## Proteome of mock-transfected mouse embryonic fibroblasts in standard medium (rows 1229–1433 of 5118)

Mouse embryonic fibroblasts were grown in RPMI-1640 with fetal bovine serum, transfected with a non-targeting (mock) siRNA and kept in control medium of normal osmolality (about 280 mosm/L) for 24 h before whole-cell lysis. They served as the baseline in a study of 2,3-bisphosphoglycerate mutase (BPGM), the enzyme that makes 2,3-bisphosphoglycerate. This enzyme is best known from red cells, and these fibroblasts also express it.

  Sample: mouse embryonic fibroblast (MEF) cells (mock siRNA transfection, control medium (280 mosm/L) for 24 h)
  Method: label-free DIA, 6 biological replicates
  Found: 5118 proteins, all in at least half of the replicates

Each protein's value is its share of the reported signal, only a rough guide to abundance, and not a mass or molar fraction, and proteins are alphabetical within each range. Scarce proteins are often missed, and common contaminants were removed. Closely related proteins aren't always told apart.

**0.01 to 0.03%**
gene	protein name
Abcb6	ATP-binding cassette sub-family B member 6
Abcb7	Iron-sulfur clusters transporter ABCB7, mitochondrial
Abcb8	Mitochondrial potassium channel ATP-binding subunit
Aco1	Cytoplasmic aconitate hydratase
Ada	Adenosine deaminase
Adam10	Disintegrin and metalloproteinase domain-containing protein 10
Agfg1	Arf-GAP domain and FG repeat-containing protein 1
Ahcyl2/Ahcyl1	Putative adenosylhomocysteinase 3
Anxa11	Annexin A11
Ap2a1	AP-2 complex subunit alpha-1
Ap3b1	AP-3 complex subunit beta-1
Arglu1	Arginine and glutamate-rich protein 1
Armc10	Armadillo repeat-containing protein 10
Arpp19	cAMP-regulated phosphoprotein 19
Atp5mk	ATP synthase F(0) complex subunit k, mitochondrial
Atp6v0d1	V-type proton ATPase subunit d 1
Atp6v1e1	V-type proton ATPase subunit E 1
Atp6v1g1	V-type proton ATPase subunit G 1
Bag2	BAG family molecular chaperone regulator 2
Btbd18	BTB/POZ domain-containing protein 18
Cbr1	Carbonyl reductase [NADPH] 1
Cd44	CD44 antigen
Cdipt	CDP-diacylglycerol--inositol 3-phosphatidyltransferase
Cggbp1	CGG triplet repeat-binding protein 1
Chmp1b2	Charged multivesicular body protein 1B2
Ciapin1	Anamorsin
Clip1	CAP-Gly domain-containing linker protein 1
Cnpy2	Protein canopy homolog 2
Col2a1	Collagen alpha-1(II) chain
Col5a2	Collagen alpha-2(V) chain
Cops5	COP9 signalosome complex subunit 5
Copz1	Coatomer subunit zeta-1
Cox5b	Cytochrome c oxidase subunit 5B, mitochondrial
Cpne3	Copine-3
Cstf3	Cleavage stimulation factor subunit 3
Cul4b	Cullin-4B
Cwc15	Spliceosome-associated protein CWC15 homolog
Cyb5b	Cytochrome b5 type B
Cyp20a1	Cytochrome P450 20A1
Ddx47	Probable ATP-dependent RNA helicase DDX47
Ddx50	ATP-dependent RNA helicase DDX50
Ddx56	Probable ATP-dependent RNA helicase DDX56
Ddx6	Probable ATP-dependent RNA helicase DDX6
Denr	Density-regulated protein
Dis3	Exosome complex exonuclease RRP44
Dpm1	Dolichol-phosphate mannosyltransferase subunit 1
Drg1	Developmentally-regulated GTP-binding protein 1
Dync1li2	Cytoplasmic dynein 1 light intermediate chain 2
Echdc2	Enoyl-CoA hydratase domain-containing protein 2, mitochondrial
Eci1	Enoyl-CoA delta isomerase 1, mitochondrial
Eef1e1	Eukaryotic translation elongation factor 1 epsilon-1
Eif2b4	Translation initiation factor eIF2B subunit delta
Elp1	Elongator complex protein 1
Emc2	ER membrane protein complex subunit 2
Enah	Protein enabled homolog
Erh	Enhancer of rudimentary homolog
Erlin2	Erlin-2
Exosc8	Exosome complex component RRP43
Fads2	Acyl-CoA 6-desaturase
Faf1	FAS-associated factor 1
Fip1l1	Pre-mRNA 3'-end-processing factor FIP1
Fkbp9	Peptidyl-prolyl cis-trans isomerase FKBP9
Ftl1	Ferritin light chain 1
Gclm	Glutamate--cysteine ligase regulatory subunit
Gdi1	Rab GDP dissociation inhibitor alpha
Gemin5	Gem-associated protein 5
Get4	Golgi to ER traffic protein 4 homolog
Gfus	GDP-L-fucose synthase
Gng12	Guanine nucleotide-binding protein G(I)/G(S)/G(O) subunit gamma-12
Gnl3	Guanine nucleotide-binding protein-like 3
Gns	N-acetylglucosamine-6-sulfatase
Gstp1	Glutathione S-transferase P 1
Hdac1	Histone deacetylase 1
Hspa14	Heat shock 70 kDa protein 14
Igf2bp3	Insulin-like growth factor 2 mRNA-binding protein 3
Imp4	U3 small nucleolar ribonucleoprotein protein IMP4
Impdh1	Inosine-5'-monophosphate dehydrogenase 1
Itga5	Integrin alpha-5
Kctd9	BTB/POZ domain-containing protein KCTD9
Kdm1a	Lysine-specific histone demethylase 1A
Ldlr	Low-density lipoprotein receptor
Lnpep	Leucyl-cystinyl aminopeptidase
Lnpk	Endoplasmic reticulum junction formation protein lunapark
Lpp	Lipoma-preferred partner homolog
Lrrc47	Leucine-rich repeat-containing protein 47
Lsm12	Protein LSM12
Luc7l	Putative RNA-binding protein Luc7-like 1
Mcu	Calcium uniporter protein, mitochondrial
Mpst	3-mercaptopyruvate sulfurtransferase
Mrpl38	Large ribosomal subunit protein mL38
Mrps5	Small ribosomal subunit protein uS5m
Naa50	N-alpha-acetyltransferase 50
Nans	N-acetylneuraminate-9-phosphate synthase
Nckap1	Nck-associated protein 1
Ndufv1	NADH dehydrogenase [ubiquinone] flavoprotein 1, mitochondrial
Nexn	Nexilin
Nipsnap2	Protein NipSnap homolog 2
Nmral1	NmrA-like family domain-containing protein 1
Npepps	Puromycin-sensitive aminopeptidase
Nploc4	Nuclear protein localization protein 4 homolog
Nudcd2	NudC domain-containing protein 2
Nudcd3	NudC domain-containing protein 3
Nudt5	ADP-sugar pyrophosphatase
Nup107	Nuclear pore complex protein Nup107
Nup50	Nuclear pore complex protein Nup50
Nup98	Nuclear pore complex protein Nup98-Nup96
Pdcd11	Protein RRP5 homolog
Pdlim5	PDZ and LIM domain protein 5
Pds5a	Sister chromatid cohesion protein PDS5 homolog A
Pds5b	Sister chromatid cohesion protein PDS5 homolog B
Pfkl	ATP-dependent 6-phosphofructokinase, liver type
Phldb2	Pleckstrin homology-like domain family B member 2
Pitrm1	Presequence protease, mitochondrial
Pmpca	Mitochondrial-processing peptidase subunit alpha
Pnpt1	Polyribonucleotide nucleotidyltransferase 1, mitochondrial
Ppp1ca/Ppp1cb/Ppp1cc	Serine/threonine-protein phosphatase PP1-alpha catalytic subunit
Ppp2r2a	Serine/threonine-protein phosphatase 2A 55 kDa regulatory subunit B alpha isoform
Praf2	PRA1 family protein 2
Prkaa1	5'-AMP-activated protein kinase catalytic subunit alpha-1
Prpf40a	Pre-mRNA-processing factor 40 homolog A
Psmg1	Proteasome assembly chaperone 1
Pspc1	Paraspeckle component 1
Ptpn11	Tyrosine-protein phosphatase non-receptor type 11
Pycr3	Pyrroline-5-carboxylate reductase 3
Pym1	Partner of Y14 and mago
Rab35	Ras-related protein Rab-35
Rab5b	Ras-related protein Rab-5B
Rad21	Double-strand-break repair protein rad21 homolog
Rad23b	UV excision repair protein RAD23 homolog B
Ranbp3	Ran-binding protein 3
Rer1	Protein RER1
Ripk3	Receptor-interacting serine/threonine-protein kinase 3
Rrp9	U3 small nucleolar RNA-interacting protein 2
Sacm1l	Phosphatidylinositol-3-phosphatase SAC1
Sart1	U4/U6.U5 tri-snRNP-associated protein 1
Sbds	Ribosome maturation protein SBDS
Scamp3	Secretory carrier-associated membrane protein 3
Scarb2	Lysosome membrane protein 2
Sdf2l1	Stromal cell-derived factor 2-like protein 1
Sf3a3	Splicing factor 3A subunit 3
Sfxn1	Sideroflexin-1
Sh3bgrl3	SH3 domain-binding glutamic acid-rich-like protein 3
Sh3glb1	Endophilin-B1
Slc25a12	Electrogenic aspartate/glutamate antiporter SLC25A12, mitochondrial
Smarce1	SWI/SNF-related matrix-associated actin-dependent regulator of chromatin subfamily E member 1
Snrnp40	U5 small nuclear ribonucleoprotein 40 kDa protein
Snx2	Sorting nexin-2
Sod2	Superoxide dismutase [Mn], mitochondrial
Srpk2	SRSF protein kinase 2
Srprb	Signal recognition particle receptor subunit beta
Srsf10	Serine/arginine-rich splicing factor 10
Stx12	Syntaxin-12
Stx7	Syntaxin-7
Sub1	Activated RNA polymerase II transcriptional coactivator p15
Supt5h	Transcription elongation factor SPT5
Tial1	Nucleolysin TIAR
Timm44	Mitochondrial import inner membrane translocase subunit TIM44
Tmem30a	Cell cycle control protein 50A
Tmsb4x	Thymosin beta-4
Tnpo2	Transportin-2
Tpd52l2	Tumor protein D54
Ttn	Titin
Txndc12	Thioredoxin domain-containing protein 12
Tyms	Thymidylate synthase
Uap1l1	UDP-N-acetylhexosamine pyrophosphorylase-like protein 1
Ubap2l	Ubiquitin-associated protein 2-like
Ubl4a	Ubiquitin-like protein 4A
Ubqln2	Ubiquilin-2
Ubxn1	UBX domain-containing protein 1
Ufc1	Ubiquitin-fold modifier-conjugating enzyme 1
Ufl1	E3 UFM1-protein ligase 1
Usp9x	Ubiquitin carboxyl-terminal hydrolase 9X
Vamp3/Vamp2	Vesicle-associated membrane protein 3
Wdr12	Ribosome biogenesis protein WDR12
Wdr43	WD repeat-containing protein 43
Xpnpep1	Xaa-Pro aminopeptidase 1
Xrcc1	DNA repair protein XRCC1
Xrn2	5'-3' exoribonuclease 2

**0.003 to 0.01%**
gene	description
Abi1	Abl interactor 1
Afdn	Afadin
Ano6	Anoctamin-6
Bak1	Bcl-2 homologous antagonist/killer
Bop1	Ribosome biogenesis protein BOP1
Bysl	Bystin
Cdc73	Parafibromin
Chmp3	Charged multivesicular body protein 3
Cops6	COP9 signalosome complex subunit 6
Csnk2b	Casein kinase II subunit beta
Emd	Emerin
Ftsj3	pre-rRNA 2'-O-ribose RNA methyltransferase FTSJ3
Hgs	Hepatocyte growth factor-regulated tyrosine kinase substrate
Hnrnpul1	Heterogeneous nuclear ribonucleoprotein U-like protein 1
Lsm4	U6 snRNA-associated Sm-like protein LSm4
Mrps22	Small ribosomal subunit protein mS22
Naa10	N-alpha-acetyltransferase 10
Ndufb4	NADH dehydrogenase [ubiquinone] 1 beta subcomplex subunit 4
Nipbl	Nipped-B-like protein
Pdia5	Protein disulfide-isomerase A5
Picalm	Phosphatidylinositol-binding clathrin assembly protein
Ppie	Peptidyl-prolyl cis-trans isomerase E
Rae1	mRNA export factor
Tjp2	Tight junction protein 2
Ttc1	Tetratricopeptide repeat protein 1
Ubap2	Ubiquitin-associated protein 2
Znf385a	Zinc finger protein 385A